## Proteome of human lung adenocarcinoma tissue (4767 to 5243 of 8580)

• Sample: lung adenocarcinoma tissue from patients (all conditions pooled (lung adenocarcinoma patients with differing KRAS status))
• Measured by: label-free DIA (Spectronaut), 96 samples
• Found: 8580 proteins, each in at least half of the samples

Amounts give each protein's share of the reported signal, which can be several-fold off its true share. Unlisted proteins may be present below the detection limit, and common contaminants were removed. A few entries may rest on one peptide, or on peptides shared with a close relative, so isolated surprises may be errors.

• S100A14  19 ppm
• DTNB  19 ppm
• NF2  19 ppm
• ASNS  19 ppm
• SEPTIN5  19 ppm
• RETREG2  19 ppm
• JAM2  19 ppm
• SRBD1  19 ppm
• DDX50  19 ppm
• TMEM214  19 ppm
• GNPAT  19 ppm
• ST14  19 ppm
• NSUN4  19 ppm
• TMEM243  19 ppm
• OXA1L  19 ppm
• MINK1  19 ppm
• STXBP5  19 ppm
• FBXO6  19 ppm
• LGALSL  19 ppm
• MCL1  19 ppm
• GLMP  19 ppm
• TAF9  19 ppm
• RCE1  19 ppm
• TRIP4  19 ppm
• ADGRL2  19 ppm
• MRPS31  19 ppm
• TP53BP1  19 ppm
• MRPL53  19 ppm
• GMEB2  19 ppm
• SETMAR  19 ppm
• INPP4A  19 ppm
• GNG11  19 ppm
• JTB  19 ppm
• ASCC3  19 ppm
• MICAL2  19 ppm
• NAA25  19 ppm
• PDS5B  19 ppm
• COL21A1  19 ppm
• METTL26  19 ppm
• CHCHD5  19 ppm
• KCTD15  19 ppm
• IFIT3  19 ppm
• SEL1L3  19 ppm
• UXS1  19 ppm
• GTF3C4  19 ppm
• EVA1B  19 ppm
• NDRG3  19 ppm
• C4orf33  19 ppm
• SLC4A2  19 ppm
• ZBTB49  19 ppm
• ASCC2  19 ppm
• TMEM176B  19 ppm
• POLB  19 ppm
• PTPMT1  19 ppm
• SHANK3  19 ppm
• AURKAIP1  19 ppm
• IMPDH1  19 ppm
• CTNNBIP1  19 ppm
• GON7  19 ppm
• PPP1R14A  19 ppm
• CSNK1E  19 ppm
• MTMR3  19 ppm
• IGLV2-8  19 ppm
• SUMF1  19 ppm
• TXNDC9  19 ppm
• GTF3C5  19 ppm
• PLA2G15  19 ppm
• SPAST  19 ppm
• DOCK6  19 ppm
• GNL3  19 ppm
• SERINC1  19 ppm
• INO80C  19 ppm
• NRBP2  19 ppm
• IGHV3-38  19 ppm
• TRMT2A  19 ppm
• LIMD2  19 ppm
• NUFIP2  19 ppm
• KPNA1  19 ppm
• CRLF3  19 ppm
• PLAUR  19 ppm
• NEMF  19 ppm
• TRAPPC13  19 ppm
• OSBPL10  19 ppm
• SORCS2  19 ppm
• RPS6KB1  19 ppm
• ASCC1  19 ppm
• LILRB5  19 ppm
• ARL5A  19 ppm
• MTMR6  19 ppm
• PXK  19 ppm
• CILP  19 ppm
• NOP10  19 ppm
• TAMM41  19 ppm
• RBM4  19 ppm
• TMEM9  19 ppm
• MAGED4  19 ppm
• GZMA  19 ppm
• XDH  19 ppm
• ANO10  19 ppm
• BNIP2  19 ppm
• GMPR  19 ppm
• HEATR3  19 ppm
• THG1L  19 ppm
• ADI1  19 ppm
• GALNT5  19 ppm
• WFDC2  19 ppm
• TPD52L1  19 ppm
• PPCDC  19 ppm
• FAAH  19 ppm
• TLE5  19 ppm
• STAG1  19 ppm
• BCR  19 ppm
• GATB  19 ppm
• MT-ND6  19 ppm
• UNG  19 ppm
• TMTC3  19 ppm
• ALG6  19 ppm
• MFAP1  19 ppm
• TKTL2  19 ppm
• TRAPPC9  19 ppm
• GP1BB  19 ppm
• PTPN7  19 ppm
• PEX16  19 ppm
• NDE1  19 ppm
• RNF170  19 ppm
• LRRC8C  19 ppm
• IGLV1-40  19 ppm
• ARID1A  19 ppm
• XRN1  19 ppm
• PHRF1  19 ppm
• USP24  19 ppm
• DPH1  18 ppm
• OXR1  18 ppm
• RIF1  18 ppm
• OCRL  18 ppm
• CTU2  18 ppm
• SLC44A1  18 ppm
• PPIC  18 ppm
• ITSN1  18 ppm
• SLC12A4  18 ppm
• IL12RB2  18 ppm
• GLT8D1  18 ppm
• CERS4  18 ppm
• RGS19  18 ppm
• TEAD1  18 ppm
• GOLIM4  18 ppm
• SMYD5  18 ppm
• ARL15  18 ppm
• ECE1  18 ppm
• PBRM1  18 ppm
• SNAP29  18 ppm
• GSTA2  18 ppm
• PIP4K2B  18 ppm
• RPP25L  18 ppm
• TSPAN1  18 ppm
• NMD3  18 ppm
• RBCK1  18 ppm
• NDUFAB1  18 ppm
• HSCB  18 ppm
• NIPBL  18 ppm
• MEF2D  18 ppm
• CXADR  18 ppm
• RABGAP1L  18 ppm
• CASP10  18 ppm
• HGSNAT  18 ppm
• ZNF185  18 ppm
• SLTM  18 ppm
• GSK3A  18 ppm
• COX7A2L  18 ppm
• CYLD  18 ppm
• KPNA2  18 ppm
• C6  18 ppm
• RCL1  18 ppm
• ATP6V0A2  18 ppm
• RPS19BP1  18 ppm
• GBP3  18 ppm
• UBE2G1  18 ppm
• ITGA9  18 ppm
• MMTAG2  18 ppm
• KIF3A  18 ppm
• CYB561D2  18 ppm
• DEPTOR  18 ppm
• CNOT3  18 ppm
• TMEM147  18 ppm
• RNF123  18 ppm
• GABARAPL2  18 ppm
• AP3S2  18 ppm
• TAB1  18 ppm
• MRPS10  18 ppm
• CXCL16  18 ppm
• ALG12  18 ppm
• ITGA8  18 ppm
• PRPF31  18 ppm
• SLFN11  18 ppm
• TTC9  18 ppm
• MRGPRF  18 ppm
• PARS2  18 ppm
• PDPK1  18 ppm
• PELO  18 ppm
• CDC40  18 ppm
• CTSF  18 ppm
• NQO2  18 ppm
• KIAA0930  18 ppm
• DCTPP1  18 ppm
• GET1  18 ppm
• SPART  18 ppm
• INTS8  18 ppm
• SLC50A1  18 ppm
• PLA2G2A  18 ppm
• METTL14  18 ppm
• FARS2  18 ppm
• RABGEF1  18 ppm
• POGZ  18 ppm
• HECTD1  18 ppm
• SIRT5  18 ppm
• RAI14  18 ppm
• APOBR  18 ppm
• FN3KRP  18 ppm
• PI4K2B  18 ppm
• RPF1  18 ppm
• STX3  18 ppm
• LRCH3  18 ppm
• PXDN  18 ppm
• VSIG4  18 ppm
• RNF20  18 ppm
• ARHGEF10L  18 ppm
• TMEM245  18 ppm
• CENPV  18 ppm
• CLYBL  18 ppm
• FHL3  18 ppm
• KIF1B  18 ppm
• MST1  18 ppm
• CD58  18 ppm
• RBM27  18 ppm
• CDC26  18 ppm
• RAB38  18 ppm
• HSF1  18 ppm
• GCSH  18 ppm
• RASAL1  18 ppm
• GDAP1  18 ppm
• BCLAF1  18 ppm
• MPV17  18 ppm
• ARHGAP12  18 ppm
• SCFD2  18 ppm
• LYST  18 ppm
• PATL1  18 ppm
• RNF40  18 ppm
• SBNO2  18 ppm
• FHIT  18 ppm
• DDX47  18 ppm
• CUX1  18 ppm
• NAA30  18 ppm
• GYPC  18 ppm
• BZW2  18 ppm
• POMGNT2  18 ppm
• NCBP2AS2  18 ppm
• TRABD  18 ppm
• RMC1  18 ppm
• SEMA4B  18 ppm
• PRPF39  18 ppm
• UVRAG  18 ppm
• DOP1B  18 ppm
• PLEKHA6  18 ppm
• NOMO2  18 ppm
• SBSPON  18 ppm
• WDR24  18 ppm
• ILKAP  18 ppm
• TJP3  18 ppm
• TEX10  18 ppm
• AMZ2  18 ppm
• HDHD5  18 ppm
• ARL5B  18 ppm
• ANAPC2  18 ppm
• TRPT1  18 ppm
• PIGO  18 ppm
• CHD9  18 ppm
• NDUFV3  18 ppm
• PRKAB1  18 ppm
• ACOX2  18 ppm
• FUT11  18 ppm
• SFT2D3  18 ppm
• THOC7  18 ppm
• UBASH3B  18 ppm
• CDC42EP5  18 ppm
• CASP6  18 ppm
• MISP  18 ppm
• SEPHS2  18 ppm
• SYNE2  18 ppm
• ETFRF1  17 ppm
• CLPTM1  17 ppm
• IRAK1  17 ppm
• PPIP5K2  17 ppm
• MRPS12  17 ppm
• COQ7  17 ppm
• VPS37B  17 ppm
• ATP5MJ  17 ppm
• DHPS  17 ppm
• TXNL1  17 ppm
• HSBP1  17 ppm
• SMARCA2  17 ppm
• VAC14  17 ppm
• BRD4  17 ppm
• CKM  17 ppm
• SMARCC2  17 ppm
• ACP6  17 ppm
• SGCB  17 ppm
• SOAT1  17 ppm
• CORO2B  17 ppm
• TRIM14  17 ppm
• PDZD8  17 ppm
• BIN1  17 ppm
• ELMO3  17 ppm
• NXF1  17 ppm
• NDUFAF4  17 ppm
• SETD7  17 ppm
• NLE1  17 ppm
• TXN2  17 ppm
• COBLL1  17 ppm
• DLGAP4  17 ppm
• JAK1  17 ppm
• POLR2M  17 ppm
• ZGPAT  17 ppm
• LY75  17 ppm
• UTP4  17 ppm
• RANBP9  17 ppm
• ITSN2  17 ppm
• BCL9L  17 ppm
• DUSP12  17 ppm
• THTPA  17 ppm
• SKAP2  17 ppm
• RERG  17 ppm
• PREPL  17 ppm
• NUDT1  17 ppm
• TNFSF13  17 ppm
• UBE2G2  17 ppm
• CHAMP1  17 ppm
• USP12  17 ppm
• CD302  17 ppm
• C1orf167  17 ppm
• DPAGT1  17 ppm
• PPP4R3B  17 ppm
• LPIN2  17 ppm
• LHFPL6  17 ppm
• WDR7  17 ppm
• MTMR2  17 ppm
• ZC3H14  17 ppm
• TMBIM6  17 ppm
• TMEM184C  17 ppm
• LENG1  17 ppm
• CALCOCO2  17 ppm
• NR2F1  17 ppm
• MAP3K5  17 ppm
• GFOD2  17 ppm
• RRAD  17 ppm
• HGD  17 ppm
• CHD2  17 ppm
• SIGLEC1  17 ppm
• NOC4L  17 ppm
• PPP6R3  17 ppm
• TRIM5  17 ppm
• PTPRF  17 ppm
• WDR54  17 ppm
• BCKDK  17 ppm
• MED30  17 ppm
• TEP1  17 ppm
• SLC25A19  17 ppm
• NOL9  17 ppm
• MARK1  17 ppm
• ENOSF1  17 ppm
• TTC39C  17 ppm
• UBAC1  17 ppm
• PRPF38B  17 ppm
• IKBKG  17 ppm
• TRIM26  17 ppm
• NOA1  17 ppm
• DBT  17 ppm
• SYMPK  17 ppm
• BOP1  17 ppm
• DYNLT1  17 ppm
• GNE  17 ppm
• EDC3  17 ppm
• MAN1C1  17 ppm
• UBR7  17 ppm
• B3GALT6  17 ppm
• CERT1  17 ppm
• RHBDD1  17 ppm
• AQP5  17 ppm
• SFTPD  17 ppm
• FGF2  17 ppm
• INTS3  17 ppm
• MRPS9  17 ppm
• MPRIP  17 ppm
• RARS2  17 ppm
• KITLG  17 ppm
• TIMM17B  17 ppm
• DENND2D  17 ppm
• FGD2  17 ppm
• ELP5  17 ppm
• CACHD1  17 ppm
• DDX56  17 ppm
• MYO5B  17 ppm
• DDX18  17 ppm
• BAZ1B  17 ppm
• BNC2  17 ppm
• PRUNE1  17 ppm
• TSPYL5  17 ppm
• SPG7  17 ppm
• TLE3  17 ppm
• SPAG7  17 ppm
• DAGLB  17 ppm
• YTHDC2  17 ppm
• CD5  17 ppm
• INPPL1  17 ppm
• MOB3A  17 ppm
• SNCA  17 ppm
• GBP5  17 ppm
• HAVCR2  17 ppm
• CLDN5  17 ppm
• NRGN  17 ppm
• CLN8  17 ppm
• CHIT1  17 ppm
• D2HGDH  17 ppm
• SERPINE2  17 ppm
• MAK16  17 ppm
• C19orf25  17 ppm
• NCKIPSD  17 ppm
• MON1B  17 ppm
• INTS1  17 ppm
• ADGRE2  17 ppm
• P3H4  17 ppm
• CNOT9  17 ppm
• LIMK1  17 ppm
• NRAP  17 ppm
• INPP5A  17 ppm
• HDAC5  17 ppm
• MGMT  17 ppm
• ZNF579  17 ppm
• PIGS  17 ppm
• GPD1  17 ppm
• NUP62  17 ppm
• MLF1  17 ppm
• PEX6  17 ppm
• GOLGA4  17 ppm
• RFX5  17 ppm
• NPR3  17 ppm
• ADAP2  17 ppm
• MRM3  17 ppm
• SLC1A1  17 ppm
• PRKCH  17 ppm
• NABP1  17 ppm
• MED20  17 ppm
• SLCO2A1  17 ppm
• FAM107B  17 ppm
• PTEN  17 ppm
• RNF14  17 ppm
• ZMIZ2  17 ppm
• IQSEC2  17 ppm
• TBC1D2B  17 ppm
• MET  17 ppm
• COX11  17 ppm
• OAS1  17 ppm
• EFNB1  17 ppm
• ELAPOR1  17 ppm
• NOP9  16 ppm
• TM7SF3  16 ppm
• CYP7B1  16 ppm
• JAM3  16 ppm
• ARSL  16 ppm
• EXOSC10  16 ppm
• ERBIN  16 ppm
• MPC1  16 ppm
• ELP2  16 ppm
• RAMAC  16 ppm
• MRPS26  16 ppm
• PARN  16 ppm
• RHOB  16 ppm
• IDO1  16 ppm